# Gallus gallus P81476 – Ribonuclease CL2

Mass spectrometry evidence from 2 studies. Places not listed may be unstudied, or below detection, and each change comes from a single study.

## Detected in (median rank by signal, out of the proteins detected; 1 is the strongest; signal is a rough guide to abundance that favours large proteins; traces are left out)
liver  no. 1700 of 5300 (1 study)

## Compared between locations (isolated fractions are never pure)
migrasomes (collagen) vs cell body, in Gallus gallus embryo cells: 3.2x higher (n=3)
migrasomes (trypsin) vs cell body, in Gallus gallus embryo cells: 3.4x higher (n=2)